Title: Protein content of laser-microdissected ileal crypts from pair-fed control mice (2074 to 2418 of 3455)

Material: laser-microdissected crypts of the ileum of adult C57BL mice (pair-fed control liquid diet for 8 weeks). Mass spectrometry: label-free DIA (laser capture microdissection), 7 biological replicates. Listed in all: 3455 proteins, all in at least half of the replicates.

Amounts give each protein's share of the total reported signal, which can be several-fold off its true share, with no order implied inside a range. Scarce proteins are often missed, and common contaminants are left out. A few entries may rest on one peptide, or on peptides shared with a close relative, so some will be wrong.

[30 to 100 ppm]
Aarsd1 (Alanyl-tRNA editing protein Aarsd1)
Abcc4 (ATP-binding cassette sub-family C member 4)
Abcf2 (ATP-binding cassette sub-family F member 2)
Acadl (Long-chain specific acyl-CoA dehydrogenase, mitochondrial)
Acat1 (Acetyl-CoA acetyltransferase, mitochondrial)
Acox1 (Peroxisomal acyl-coenzyme A oxidase 1)
Actl6a (Actin-like protein 6A)
Adck5 (Uncharacterized aarF domain-containing protein kinase 5)
Adh5 (Alcohol dehydrogenase class-3)
Ahctf1 (Protein ELYS)
Ahcyl2 (Putative adenosylhomocysteinase 3)
Aip (AH receptor-interacting protein)
Akap1 (A-kinase anchor protein 1, mitochondrial)
Akr1b1 (Aldo-keto reductase family 1 member B1)
Aldh1a1 (Aldehyde dehydrogenase 1A1)
Aldh3b1 (Aldehyde dehydrogenase family 3 member B1)
Aldob (Fructose-bisphosphate aldolase B)
Alg11 (GDP-Man:Man(3)GlcNAc(2)-PP-Dol alpha-1,2-mannosyltransferase)
Ampd2 (AMP deaminase 2)
Ap3s1 (AP-3 complex subunit sigma-1)
Api5 (Apoptosis inhibitor 5)
Arfip2 (Arfaptin-2)
Arglu1 (Arginine and glutamate-rich protein 1)
Arhgap5 (Rho GTPase-activating protein 5)
Arid1a (AT-rich interactive domain-containing protein 1A)
Arpc5 (Actin-related protein 2/3 complex subunit 5)
Ascc3 (Activating signal cointegrator 1 complex subunit 3)
Atp11b (Phospholipid-transporting ATPase IF)
Atp6v0a4 (V-type proton ATPase 116 kDa subunit a 4)
Bag3 (BAG family molecular chaperone regulator 3)
Bclaf1 (Bcl-2-associated transcription factor 1)
Bet1 (BET1 homolog)
Btnl1 (Butyrophilin-like protein 1)
Bub3 (Mitotic checkpoint protein BUB3)
Cab39l (Calcium-binding protein 39-like)
Camk2g (Calcium/calmodulin-dependent protein kinase type II subunit gamma)
Casp8 (Caspase-8)
Casz1 (Zinc finger protein castor homolog 1)
Cbx1 (Chromobox protein homolog 1)
Ccdc51 (Mitochondrial potassium channel)
Cd151 (CD151 antigen)
Cdca8 (Borealin)
Cdhr5 (Cadherin-related family member 5)
Ceacam1 (Cell adhesion molecule CEACAM1)
Cebpz (CCAAT/enhancer-binding protein zeta)
Ces2e (Pyrethroid hydrolase Ces2e)
Champ1 (Chromosome alignment-maintaining phosphoprotein 1)
Cherp (Calcium homeostasis endoplasmic reticulum protein)
Cib1 (Calcium and integrin-binding protein 1)
Clgn (Calmegin)
Clip2 (CAP-Gly domain-containing linker protein 2)
Clptm1l (Lipid scramblase CLPTM1L)
Cltb (Clathrin light chain B)
Cnn2 (Calponin-2)
Cog5 (Conserved oligomeric Golgi complex subunit 5)
Col4a1 (Collagen alpha-1(IV) chain)
Cops8 (COP9 signalosome complex subunit 8)
Cox7a1 (Cytochrome c oxidase subunit 7A1, mitochondrial)
Cox7a2l (Cytochrome c oxidase subunit 7A2-like, mitochondrial)
Cpne1 (Copine-1)
Cpsf1 (Cleavage and polyadenylation specificity factor subunit 1)
Cr1l (Complement component receptor 1-like protein)
Cstf3 (Cleavage stimulation factor subunit 3)
Cul4b (Cullin-4B)
Cyp4a14 (Cytochrome P450 4A14)
Cyp4f3 (Cytochrome P450 4F3)
Dapk3 (Death-associated protein kinase 3)
Dcaf1 (DDB1- and CUL4-associated factor 1)
Ddx46 (Probable ATP-dependent RNA helicase DDX46)
Ddx47 (Probable ATP-dependent RNA helicase DDX47)
Ddx56 (Probable ATP-dependent RNA helicase DDX56)
Decr1 (2,4-dienoyl-CoA reductase [(3E)-enoyl-CoA-producing], mitochondrial)
Decr2 (Peroxisomal 2,4-dienoyl-CoA reductase [(3E)-enoyl-CoA-producing])
Dek (Protein DEK)
Dera (Deoxyribose-phosphate aldolase)
Dhrs1 (Dehydrogenase/reductase SDR family member 1)
Dhrs13 (Dehydrogenase/reductase SDR family member 13)
Dhx30 (ATP-dependent RNA helicase DHX30)
Dmd (Dystrophin)
Dnm1 (Dynamin-1)
Dnm3 (Dynamin-3)
Dpysl3 (Dihydropyrimidinase-related protein 3)
Duoxa2 (Dual oxidase maturation factor 2)
Dysf (Dysferlin)
Egfr (Epidermal growth factor receptor)
Eif2ak3 (Eukaryotic translation initiation factor 2-alpha kinase 3)
Eif3e (Eukaryotic translation initiation factor 3 subunit E)
Eif5 (Eukaryotic translation initiation factor 5)
Elp1 (Elongator complex protein 1)
Enpp4 (Bis(5'-adenosyl)-triphosphatase enpp4)
Ephb4 (Ephrin type-B receptor 4)
Eps8l3 (Epidermal growth factor receptor kinase substrate 8-like protein 3)
Erp29 (Endoplasmic reticulum resident protein 29)
Etf1 (Eukaryotic peptide chain release factor subunit 1)
Etfb (Electron transfer flavoprotein subunit beta)
Exoc4 (Exocyst complex component 4)
Exoc7 (Exocyst complex component 7)
Fam114a2 (Protein FAM114A2)
Fam83h (Protein FAM83H)
Farsa (Phenylalanine--tRNA ligase alpha subunit)
Farsb (Phenylalanine--tRNA ligase beta subunit)
Fh (Fumarate hydratase, mitochondrial)
Fhod1 (FH1/FH2 domain-containing protein 1)
Flot1 (Flotillin-1)
Foxk1 (Forkhead box protein K1)
Frg1 (Protein FRG1)
Fv4 (Retrovirus-related Env polyprotein from Fv-4 locus)
Galnt2 (Polypeptide N-acetylgalactosaminyltransferase 2)
Gapvd1 (GTPase-activating protein and VPS9 domain-containing protein 1)
Gbp2 (Guanylate-binding protein 2)
Gclm (Glutamate--cysteine ligase regulatory subunit)
Gcnt3 (Beta-1,3-galactosyl-O-glycosyl-glycoprotein beta-1,6-N-acetylglucosaminyltransferase 3)
Gda (Guanine deaminase)
Gdi1 (Rab GDP dissociation inhibitor alpha)
Glipr2 (Golgi-associated plant pathogenesis-related protein 1)
Gnb1 (Guanine nucleotide-binding protein G(I)/G(S)/G(T) subunit beta-1)
Golga3 (Golgin subfamily A member 3)
Golim4 (Golgi integral membrane protein 4)
Gopc (Golgi-associated PDZ and coiled-coil motif-containing protein)
Gosr1 (Golgi SNAP receptor complex member 1)
Gps1 (COP9 signalosome complex subunit 1)
Grtp1 (Growth hormone-regulated TBC protein 1)
Gsdmc2 (Gasdermin-C2)
Gspt1 (Eukaryotic peptide chain release factor GTP-binding subunit ERF3A)
Gstm1 (Glutathione S-transferase Mu 1)
Gtf2a1 (Transcription initiation factor IIA subunit 1)
Gucy1b1 (Guanylate cyclase soluble subunit beta-1)
H2-DMb1 (Class II histocompatibility antigen, M beta 1 chain)
H2-T3 (H-2 class I histocompatibility antigen, TLA(B) alpha chain)
Hdgf (Hepatoma-derived growth factor)
Hectd3 (E3 ubiquitin-protein ligase HECTD3)
Hells (Lymphocyte-specific helicase)
Herc4 (Probable E3 ubiquitin-protein ligase HERC4)
Hexim1 (Protein HEXIM1)
Hmgcs2 (Hydroxymethylglutaryl-CoA synthase, mitochondrial)
Hnf4g (Hepatocyte nuclear factor 4-gamma)
Hnrnpa0 (Heterogeneous nuclear ribonucleoprotein A0)
Hpca/Ncald (Neuron-specific calcium-binding protein hippocalcin)
Hsd17b10 (3-hydroxyacyl-CoA dehydrogenase type-2)
Hsd17b2 (Estradiol 17-beta-dehydrogenase 2)
Hsd3b3 (3 beta-hydroxysteroid dehydrogenase/Delta 5-->4-isomerase type 3)
Hspa13 (Heat shock 70 kDa protein 13)
Hspa14 (Heat shock 70 kDa protein 14)
Hspa4l (Heat shock 70 kDa protein 4L)
Idh2 (Isocitrate dehydrogenase [NADP], mitochondrial)
Ifi35 (Interferon-induced 35 kDa protein homolog)
Igbp1 (Immunoglobulin-binding protein 1)
Il10rb (Interleukin-10 receptor subunit beta)
Ilf3 (Interleukin enhancer-binding factor 3)
Insr (Insulin receptor)
Ints7 (Integrator complex subunit 7)
Ints8 (Integrator complex subunit 8)
Itih2 (Inter-alpha-trypsin inhibitor heavy chain H2)
Itih5 (Inter-alpha-trypsin inhibitor heavy chain H5)
Itm2b (Integral membrane protein 2B)
Kbtbd11 (Kelch repeat and BTB domain-containing protein 11)
Kcnq1 (Potassium voltage-gated channel subfamily KQT member 1)
Kdelr2 (ER lumen protein-retaining receptor 2)
Kiaa2013 (Uncharacterized protein KIAA2013)
Kif1c (Kinesin-like protein KIF1C)
Kif23 (Kinesin-like protein KIF23)
Klc1 (Kinesin light chain 1)
Kpna4 (Importin subunit alpha-3)
Lamb3 (Laminin subunit beta-3)
Larp4b (La-related protein 4B)
Leo1 (RNA polymerase-associated protein LEO1)
Lig1 (DNA ligase 1)
Limch1 (LIM and calponin homology domains-containing protein 1)
Limk2 (LIM domain kinase 2)
Lipe (Hormone-sensitive lipase)
Llgl2 (LLGL scribble cell polarity complex component 2)
Lonp2 (Lon protease homolog 2, peroxisomal)
Lpgat1 (Acyl-CoA:lysophosphatidylglycerol acyltransferase 1)
Lsm3 (U6 snRNA-associated Sm-like protein LSm3)
Luzp1 (Leucine zipper protein 1)
Ly75 (Lymphocyte antigen 75)
Malrd1 (MAM and LDL-receptor class A domain-containing protein 1)
Map7 (Ensconsin)
Matn1 (Matrilin-1)
Matn4 (Matrilin-4)
Mboat7 (Membrane-bound acylglycerophosphatidylinositol O-acyltransferase MBOAT7)
Mccc1 (Methylcrotonoyl-CoA carboxylase subunit alpha, mitochondrial)
Mcm6 (DNA replication licensing factor MCM6)
Mdc1 (Mediator of DNA damage checkpoint protein 1)
Mecp2 (Methyl-CpG-binding protein 2)
Med23 (Mediator of RNA polymerase II transcription subunit 23)
Mff (Mitochondrial fission factor)
Mgat3 (Beta-1,4-mannosyl-glycoprotein 4-beta-N-acetylglucosaminyltransferase)
Mgll (Monoglyceride lipase)
Mical1 ([F-actin]-monooxygenase MICAL1)
Mpp1 (55 kDa erythrocyte membrane protein)
Mrpl11 (Large ribosomal subunit protein uL11m)
Mrpl49 (Large ribosomal subunit protein mL49)
Mrto4 (mRNA turnover protein 4 homolog)
Mthfd1l (Monofunctional C1-tetrahydrofolate synthase, mitochondrial)
Mtmr3 (Phosphatidylinositol-3,5-bisphosphate 3-phosphatase MTMR3)
Nagk (N-acetyl-D-glucosamine kinase)
Nap1l4 (Nucleosome assembly protein 1-like 4)
Napg (Gamma-soluble NSF attachment protein)
Ndufb7 (NADH dehydrogenase [ubiquinone] 1 beta subcomplex subunit 7)
Nf1 (Neurofibromin)
Nfix (Nuclear factor 1 X-type)
Nfkb1 (Nuclear factor NF-kappa-B p105 subunit)
Nlrx1 (NLR family member X1)
Nme2 (Nucleoside diphosphate kinase B)
Noc2l (Nucleolar complex protein 2 homolog)
Noc3l (Nucleolar complex protein 3 homolog)
Nol10 (Nucleolar protein 10)
Nol9 (Polynucleotide 5'-hydroxyl-kinase NOL9)
Nop14 (Nucleolar protein 14)
Nrm (Nurim)
Nt5e (5'-nucleotidase)
Nup62 (Nuclear pore glycoprotein p62)
Nvl (Nuclear valosin-containing protein-like)
Nxf1 (Nuclear RNA export factor 1)
Orc1 (Origin recognition complex subunit 1)
Os9 (Protein OS-9)
P01864 (Ig gamma-2A chain C region secreted form)
Park7 (Parkinson disease protein 7 homolog)
Parp9 (Protein mono-ADP-ribosyltransferase PARP9)
Pcyox1l (Prenylcysteine oxidase 1-like)
Pdcd4 (Programmed cell death protein 4)
Pdcd6 (Programmed cell death protein 6)
Pdgfra (Platelet-derived growth factor receptor alpha)
Pdha1 (Pyruvate dehydrogenase E1 component subunit alpha, somatic form, mitochondrial)
Pdlim5 (PDZ and LIM domain protein 5)
Pef1 (Peflin)
Pgm2 (Phosphopentomutase)
Pgp (Glycerol-3-phosphate phosphatase)
Phip (PH-interacting protein)
Pi4k2b (Phosphatidylinositol 4-kinase type 2-beta)
Pigo (GPI ethanolamine phosphate transferase 3, catalytic subunit)
Pik3r4 (Phosphoinositide 3-kinase regulatory subunit 4)
Pithd1 (PITH domain-containing protein 1)
Pitpna (Phosphatidylinositol transfer protein alpha isoform)
Pitpnb (Phosphatidylinositol transfer protein beta isoform)
Pkn1 (Serine/threonine-protein kinase N1)
Plbd1 (Phospholipase B-like 1)
Plcg2 (1-phosphatidylinositol 4,5-bisphosphate phosphodiesterase gamma-2)
Plp2 (Proteolipid protein 2)
Pnkd (Probable thioesterase PNKD)
Polr1c (DNA-directed RNA polymerases I and III subunit RPAC1)
Ppp1ca (Serine/threonine-protein phosphatase PP1-alpha catalytic subunit)
Ppp1cc (Serine/threonine-protein phosphatase PP1-gamma catalytic subunit)
Ppp2r5a (Serine/threonine-protein phosphatase 2A 56 kDa regulatory subunit alpha isoform)
Prkcd (Protein kinase C delta type)
Prkdc (DNA-dependent protein kinase catalytic subunit)
Prpf4 (U4/U6 small nuclear ribonucleoprotein Prp4)
Prph (Peripherin)
Prrc2c (Protein PRRC2C)
Prxl2b (Prostamide/prostaglandin F synthase)
Psmb2 (Proteasome subunit beta type-2)
Psmf1 (Proteasome inhibitor PI31 subunit)
Ptges (Prostaglandin E synthase)
Ptges2 (Prostaglandin E synthase 2)
Ptp4a1 (Protein tyrosine phosphatase type IVA 1)
Rab3gap2 (Rab3 GTPase-activating protein non-catalytic subunit)
Ranbp1 (Ran-specific GTPase-activating protein)
Rap1gds1 (Rap1 GTPase-GDP dissociation stimulator 1)
Rce1 (CAAX prenyl protease 2)
Rdh7 (Retinol dehydrogenase 7)
Reep3 (Receptor expression-enhancing protein 3)
Rif1 (Telomere-associated protein RIF1)
Rpf2 (Ribosome production factor 2 homolog)
Rpl36a (Large ribosomal subunit protein eL42)
Rpl7l1 (Large ribosomal subunit protein uL30-like 1)
Rpp25l (Ribonuclease P protein subunit p25-like protein)
S100a16 (Protein S100-A16)
Safb2 (Scaffold attachment factor B2)
Sart1 (U4/U6.U5 tri-snRNP-associated protein 1)
Scaf8 (SR-related and CTD-associated factor 8)
Sccpdh (Saccharopine dehydrogenase-like oxidoreductase)
Scfd1 (Sec1 family domain-containing protein 1)
Sdc1 (Syndecan-1)
Sdr9c7 (Short-chain dehydrogenase/reductase family 9C member 7)
Sec23a (Protein transport protein Sec23A)
Sel1l3 (Protein sel-1 homolog 3)
Septin6 (Septin-6)
Serhl (Serine hydrolase-like protein)
Serinc3 (Serine incorporator 3)
Sf1 (Splicing factor 1)
Sh3glb2 (Endophilin-B2)
Slc16a10 (Monocarboxylate transporter 10)
Slc35b3 (Adenosine 3'-phospho 5'-phosphosulfate transporter 2)
Slc43a3 (Equilibrative nucleobase transporter 1)
Slc66a3 (Solute carrier family 66 member 3)
Slc67a1 (Solute carrier family 22 member 18)
Smap1 (Stromal membrane-associated protein 1)
Soat2 (Sterol O-acyltransferase 2)
Socs3 (Suppressor of cytokine signaling 3)
Sord (Sorbitol dehydrogenase)
Spint1 (Kunitz-type protease inhibitor 1)
Srp54 (Signal recognition particle subunit SRP54)
St13 (Hsc70-interacting protein)
Stip1 (Stress-induced-phosphoprotein 1)
Stk24 (Serine/threonine-protein kinase 24)
Stk25 (Serine/threonine-protein kinase 25)
Strip1 (Striatin-interacting protein 1)
Sts (Steryl-sulfatase)
Stx18 (Syntaxin-18)
Styk1 (Tyrosine-protein kinase STYK1)
Sun1 (SUN domain-containing protein 1)
Tax1bp1 (Tax1-binding protein 1 homolog)
Tcerg1 (Transcription elongation regulator 1)
Tcof1 (Treacle protein)
Tjp2 (Tight junction protein 2)
Tmem126b (Complex I assembly factor TMEM126B, mitochondrial)
Tmem19 (Transmembrane protein 19)
Tmigd1 (Transmembrane and immunoglobulin domain-containing protein 1)
Tmub1 (Transmembrane and ubiquitin-like domain-containing protein 1)
Tns3 (Tensin-3)
Tollip (Toll-interacting protein)
Trim31 (E3 ubiquitin-protein ligase TRIM31)
Trim56 (E3 ubiquitin-protein ligase TRIM56)
Tspan15 (Tetraspanin-15)
Ttc39b (Tetratricopeptide repeat protein 39B)
Ttr (Transthyretin)
Tubg2 (Tubulin gamma-2 chain)
Txlna (Alpha-taxilin)
U2af2 (Splicing factor U2AF 65 kDa subunit)
Uba6 (Ubiquitin-like modifier-activating enzyme 6)
Ube4a (Ubiquitin conjugation factor E4 A)
Ubl4a (Ubiquitin-like protein 4A)
Uckl1 (Uridine-cytidine kinase-like 1)
Use1 (Vesicle transport protein USE1)
Usp4 (Ubiquitin carboxyl-terminal hydrolase 4)
Usp47 (Ubiquitin carboxyl-terminal hydrolase 47)
Vac14 (Protein VAC14 homolog)
Vcpip1 (Deubiquitinating protein VCPIP1)
Vkorc1l1 (Vitamin K epoxide reductase complex subunit 1-like protein 1)
Vps11 (Vacuolar protein sorting-associated protein 11 homolog)
Vps13c (Intermembrane lipid transfer protein VPS13C)
Vps51 (Vacuolar protein sorting-associated protein 51 homolog)
Wapl (Wings apart-like protein homolog)
Xpo5 (Exportin-5)
Xpo7 (Exportin-7)
Xrcc5 (X-ray repair cross-complementing protein 5)
Xrn2 (5'-3' exoribonuclease 2)
Yipf6 (Protein YIPF6)
Yy1 (Transcriptional repressor protein YY1)
Zc3h15 (Zinc finger CCCH domain-containing protein 15)
Zc3h18 (Zinc finger CCCH domain-containing protein 18)
Znf326 (DBIRD complex subunit ZNF326)
Znf638 (Zinc finger protein 638)
Zyx (Zyxin)